Title: CCNT1 (Cyclin-T1), Homo sapiens [O60563] (entries 1 to 198 of 396)

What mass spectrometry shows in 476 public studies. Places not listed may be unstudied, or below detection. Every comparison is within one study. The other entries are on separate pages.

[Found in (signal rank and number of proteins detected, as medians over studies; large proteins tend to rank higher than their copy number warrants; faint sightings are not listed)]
* SK-MEL-28 cells — #530 of 11000 (1 study)
* K029A cells — #880 of 6600 (1 study)
* Merkel cell carcinoma xenograft tumor (Homo sapiens with Mus musculus) — #1300 of 11000 (1 study)
* bone marrow mesenchymal stromal cells — #1100 of 5800 (1 study)
* 1321N1 cells — #1600 of 11000 (1 study)
* MCF7 and T47D cells — #1400 of 7400 (1 study)
* GSC456 glioblastoma stem cells — #1500 of 7000 (1 study)
* Ishikawa cells — #1600 of 6800 (1 study)
* T-ALL cells — #1700 of 7500 (1 study)
* NLF cells — #1300 of 3600 (1 study)
* HEK293T cells (Homo sapiens with Severe acute respiratory syndrome coronavirus 2) — #1600 of 5200 (1 study)
* 2-cell embryo — #1800 of 6100 (1 study)
* SIG-M5 cells — #1800 of 5800 (1 study)
* RC-K8 cells — #2100 of 7800 (1 study)
* RKO cells — #2000 of 6500 (6 studies, 1300 to 2600)
* HT-1080 cells — #2300 of 8200 (3 studies, 2200 to 3300)
* UT-7 cells — #1900 of 5900 (1 study)
* HT-29 cells — #2200 of 7500 (3 studies, 1900 to 5500)
* SNU-C5 cells (Homo sapiens with Escherichia coli) — #2500 of 9100 (1 study)
* HEL92.1.7 cells — #2000 of 5800 (1 study)
* ML-2 cells — #2000 of 5800 (1 study)
* OCI-AML2 cells — #2000 of 5200 (2 studies, 1800 to 2200)
* Ewing sarcoma cells — #2300 of 7300 (1 study)
* iPSC-derived neural cells — #2500 of 8300 (1 study)
* SNU-C5 cells — #2500 of 8000 (1 study)
* SD-1 cells — #2100 of 5700 (1 study)
* Flp-In T-REx 293 cells — #2600 of 8300 (1 study)
* A549 cells (Homo sapiens with Simian adenovirus Y25 with Severe acute respiratory syndrome coronavirus 2) — #2300 of 6400 (1 study)
* PLB-985 cells — #2200 of 5900 (1 study)
* Ramos cells — #2400 of 6600 (3 studies, 2300 to 2800)
* RS4;11 cells — #2200 of 5800 (1 study)
* SET-2 cells — #2300 of 5900 (1 study)
* N/TERT-1 keratinocytes — #2500 of 6900 (1 study)
* NCI-H929 cells — #2700 of 8500 (1 study)
* Jurkat cells — #2400 of 6300 (16 studies, middle half 1900 to 2700)
* giant cell tumor of bone cells — #2500 of 7000 (1 study)
* HFFF-TERT fibroblasts (Homo sapiens with Human betaherpesvirus 5) — #2600 of 7800 (1 study)
* cultured cancer cells — #2700 of 8300 (1 study)
* LS180 cells — #3100 of 11000 (1 study)
* OCI-Ly1 cells — #2700 of 7900 (1 study)
* KMS-34 cells — #2100 of 4700 (1 study)
* HEK293T cells — #2400 of 6300 (29 studies, middle half 2100 to 3000)
* lymphoma cell lines — #2900 of 9100 (1 study)
* HCT116 cells — #2300 of 5700 (28 studies, middle half 1900 to 2800)
* HAP1 cells — #2600 of 7100 (9 studies, middle half 2400 to 4300)
* A673 cells — #2400 of 5900 (2 studies, 2300 to 2500)
* 1BR3-hTERT cells — #2700 of 7400 (1 study)
* OV81.2 cells — #2700 of 7200 (1 study)
* OCI-AML5 cells — #2400 of 5900 (1 study)
* Calu-3 cells — #2700 of 7400 (1 study)
* LM2 cells — #2700 of 7400 (1 study)
* HCCLM3 cells — #2400 of 5800 (1 study)
* NBL-S cells — #2000 of 3900 (1 study)
* 293T cells (Homo sapiens with Severe acute respiratory syndrome coronavirus 2) — #2800 of 7600 (1 study)
* TIG-3 cells — #2600 of 6700 (1 study)
* 293T cells — #2800 of 7600 (1 study)
* A549-ACE2 cells — #2400 of 5700 (3 studies, 1700 to 3200)
* D283 Med cells — #3200 of 9600 (1 study)
* soleus muscle — #2500 of 5800 (1 study)
* A549-ACE2 cells (Homo sapiens with Severe acute respiratory syndrome coronavirus 2) — #2500 of 5700 (3 studies, 1700 to 2900)
* BT-20 cells — #3000 of 8100 (1 study)
* Caco-2 cells (Homo sapiens with Severe acute respiratory syndrome coronavirus 2) — #2800 of 7400 (1 study)
* 143B cells — #2200 of 4500 (1 study)
* VCaP cells — #2600 of 6300 (2 studies, 2400 to 2900)
* SUM159PT cells — #2700 of 6800 (2 studies, 1900 to 3600)
* mammary epithelial and breast cancer cell lines — #2200 of 4300 (1 study)
* NB4 cells — #2600 of 6000 (1 study)
* THP-1 cells — #2600 of 6100 (6 studies, 1900 to 4600)
* Hs 578T cells — #2500 of 5600 (2 studies, 1800 to 3200)
* NALM-6 cells — #3000 of 8100 (1 study)
* PEO1 cells — #2700 of 6300 (1 study)
* SK-MEL-147 cells — #3000 of 8000 (1 study)
* KG-1a cells — #2600 of 6000 (1 study)
* germinal vesicle oocytes — #2600 of 6000 (1 study)
* PL-21 cells — #2600 of 5700 (1 study)
* induced neurons — #3000 of 7800 (2 studies, 780 to 5200)
* T-REx-293 cells — #2900 of 7100 (2 studies, 2800 to 2900)
* SW1990 cells — #2900 of 7000 (1 study)
* KM12L4a cells — #2600 of 5600 (1 study)
* H460 cells — #2800 of 6500 (1 study)
* MM.1S cells — #2800 of 6400 (4 studies, 2500 to 3400)
* OCI-AML3 cells — #2300 of 4300 (3 studies, 2200 to 2600)
* MOLT-4 cells — #2600 of 5600 (2 studies)
* OV231 cells — #2900 of 7200 (1 study)
* U937 cells — #2700 of 5800 (5 studies, 2300 to 3000)
* EOL-1 cells — #2700 of 5900 (1 study)
* SCaBER cells — #2600 of 5400 (1 study)
* GP2d cells — #2800 of 6200 (1 study)
* A431 cells — #3100 of 8000 (2 studies, 3000 to 3300)
* LNCaP AI cells — #2900 of 6700 (1 study)
* KM12 cells — #2600 of 5500 (2 studies, 1800 to 3500)
* HL-60 cells — #2700 of 5700 (3 studies, 2200 to 3100)
* A549 cells (Homo sapiens with Influenza A virus) — #3000 of 7100 (4 studies, 2400 to 3600)
* Huh7 cells (Homo sapiens with Severe acute respiratory syndrome coronavirus 2) — #3100 of 7600 (1 study)
* BeWo b30 cells — #2100 of 3400 (1 study)
* OVCAR-3 cells — #3300 of 8700 (2 studies, 1700 to 4900)
* KCNR cells — #3300 of 8700 (1 study)
* KG-1 cells — #2800 of 6000 (1 study)
* A-498 cells — #3100 of 7400 (1 study)
* T cells — #2200 of 3700 (1 study)
* Kasumi-1 cells — #2600 of 5200 (2 studies, 2400 to 2800)
* iPSC-derived myoblasts — #2700 of 5700 (1 study)
* MM6 cells — #2800 of 5900 (1 study)
* embryoid bodies — #3100 of 7200 (1 study)
* KYSE-270 cells — #3300 of 8300 (1 study)
* SKOV3-IP1 cells — #2900 of 6300 (1 study)
* keratinocytes — #2400 of 4200 (1 study)
* MAST109 cells — #3400 of 8700 (1 study)
* LM3 cells — #2600 of 5300 (1 study)
* HEK293 cells — #3000 of 6800 (32 studies, middle half 2300 to 3800)
* MD55A3 cells — #3200 of 7700 (1 study)
* DAOY cells — #3100 of 7000 (1 study)
* renal proximal tubular epithelial cells (Homo sapiens with BK polyomavirus) — #3300 of 7500 (1 study)
* K562 cells — #3000 of 6500 (18 studies, middle half 2400 to 3800)
* A375 cells — #3000 of 6200 (10 studies, middle half 2500 to 3400)
* kidney tubular epithelial cells — #3600 of 9200 (1 study)
* Mono-Mac-6 cells — #2900 of 6000 (1 study)
* SK-OV-3 cells — #2400 of 3900 (1 study)
* UM-UC-3 cells — #2700 of 5200 (1 study)
* MV4-11 cells — #3100 of 6700 (5 studies, 1800 to 4400)
* ME-1 cells — #2900 of 5800 (1 study)
* U1 cells (Homo sapiens with Human immunodeficiency virus 1) — #3100 of 6400 (1 study)
* renal proximal tubular epithelial cells — #3300 of 7500 (1 study)
* A2780 cells — #3300 of 7300 (1 study)
* SW620 cells — #3200 of 6800 (3 studies, 2700 to 3800)
* SEM cells — #3500 of 8100 (1 study)
* iPSC-derived neuronal cells — #3400 of 7600 (1 study)
* AML cells — #3100 of 6300 (2 studies, 2600 to 3600)
* fibroblasts (Homo sapiens with Human betaherpesvirus 5) — #3200 of 6900 (1 study)
* ERα-CALUX cells — #2700 of 4700 (1 study)
* JeKo-1 cells — #2900 of 5500 (1 study)
* SK-N-SH cells (Homo sapiens with Severe acute respiratory syndrome coronavirus 2) — #2600 of 4600 (1 study)
* dermal fibroblasts — #3000 of 5900 (1 study)
* osteosarcoma cells — #3300 of 7100 (1 study)
* SK-N-BE(2) cells — #3200 of 6600 (2 studies, 3100 to 3300)
* A549-ACE2 cells (Homo sapiens with Severe acute respiratory syndrome-related coronavirus) — #3000 of 5700 (1 study)
* BLM cells — #3500 of 7700 (1 study)
* pancreatic cancer cells — #3300 of 7000 (2 studies, 1900 to 4800)
* SW480 cells — #3400 of 7400 (6 studies, 1600 to 5700)
* Mast97 cells — #3700 of 8700 (1 study)
* ovarian clear cell carcinoma cells — #3100 of 6100 (1 study)
* DLD-1 cells — #3500 of 7800 (4 studies, 2200 to 4800)
* T47D cells — #3000 of 5800 (2 studies, 2300 to 3800)
* HEK293 Flp-In cells — #3700 of 8400 (1 study)
* HaCaT cells — #3700 of 8400 (3 studies, 3600 to 5300)
* valve interstitial cells — #3500 of 7600 (1 study)
* CD4+ T cells — #3600 of 7700 (2 studies, 2500 to 4600)
* peripheral blood leukocytes — #2600 of 4100 (1 study)
* HFFF2 cells (Homo sapiens with Human betaherpesvirus 5) — #3400 of 6800 (1 study)
* JJN-3 cells — #3800 of 8400 (1 study)
* AMO-1 cells — #3000 of 5300 (1 study)
* OPM-2 cells — #3700 of 8100 (1 study)
* urothelial cells — #3600 of 7500 (1 study)
* prostate cancer organoids — #3500 of 7100 (1 study)
* SK-N-BE(2) cells (Homo sapiens with Human alphaherpesvirus 3) — #3100 of 5600 (1 study)
* pancreatic neuroendocrine neoplasm — #3500 of 7000 (1 study)
* THP-1 cells (Homo sapiens with Semliki Forest virus) — #2900 of 4900 (1 study)
* A549 cells — #3400 of 6500 (19 studies, middle half 2700 to 3900)
* Flp-In 293 cells — #3700 of 7700 (1 study)
* MCF-7 cells — #3600 of 7200 (13 studies, middle half 2900 to 3900)
* urothelial cells (Homo sapiens with BK polyomavirus) — #3600 of 7500 (1 study)
* bronchial epithelial cells — #3100 of 5500 (1 study)
* gastric cancer cell lines — #3600 of 7500 (1 study)
* HMy2.C1R cells — #3700 of 7700 (1 study)
* synovial fibroblasts — #3300 of 6000 (1 study)
* MFM223 and MDA-MB-231 cells — #3500 of 6900 (1 study)
* KM12SM cells — #3500 of 6700 (1 study)
* SH-SY5Y cells — #3700 of 7500 (11 studies, middle half 3200 to 4100)
* umbilical vein endothelial cells — #3300 of 5900 (2 studies, 2700 to 3800)
* lentoid bodies — #4000 of 8700 (1 study)
* LPS141 cells — #3500 of 6600 (1 study)
* Calu-3 cells (Homo sapiens with Severe acute respiratory syndrome coronavirus 2) — #3700 of 7400 (2 studies, 3100 to 4200)
* Caco-2 cells — #3500 of 6800 (3 studies, 2900 to 3600)
* OE33 cells — #3200 of 5500 (1 study)
* prostate cancer cells — #3900 of 8400 (2 studies, 3500 to 4300)
* ARPE-19 cells — #3900 of 8300 (1 study)
* 22Rv1 cells — #3300 of 6000 (4 studies, 1600 to 4100)
* CD34+ hematopoietic stem/progenitor cells — #3600 of 7000 (1 study)
* NCI-H2030 cells — #3400 of 6500 (2 studies, 3300 to 3600)
* NCI-H1568 cells — #3600 of 7200 (1 study)
* bronchial epithelial cells (Homo sapiens with Severe acute respiratory syndrome-related coronavirus) — #3200 of 5400 (1 study)
* cardiac organoids — #3500 of 6600 (1 study)
* MDA-MB-468 cells — #4100 of 8800 (2 studies, 3600 to 4500)
* NB1 cells — #4000 of 8300 (2 studies, 2400 to 5500)
* MDA-MB-231 cells — #3500 of 6600 (11 studies, middle half 2900 to 4100)
* A549 cells (Homo sapiens with Severe acute respiratory syndrome coronavirus 2) — #2900 of 4500 (3 studies, 2300 to 3600)
* HLE-B3 cells — #3000 of 4600 (1 study)
* HUVEC-CS cells — #3400 of 5900 (1 study)
* colon cancer cells — #3500 of 6100 (1 study)
* Huh7 cells — #3900 of 7600 (7 studies, 2000 to 6100)
* mesenchymal stem cells — #3800 of 7200 (2 studies, 3600 to 3900)
* iPSC-derived astrocytes (Homo sapiens with JC polyomavirus) — #3900 of 7600 (1 study)
* bronchial epithelial cells (Homo sapiens with Severe acute respiratory syndrome coronavirus 2) — #3300 of 5400 (1 study)
* bone marrow mesenchymal stem cells — #3800 of 7100 (1 study)
* A375R cells — #3400 of 5600 (1 study)
* PC-3 cells — #3800 of 7200 (6 studies, 3200 to 4800)
* MOLM-13 cells — #4000 of 7600 (2 studies, 2500 to 5400)
* HCT-15 cells — #3300 of 5400 (1 study)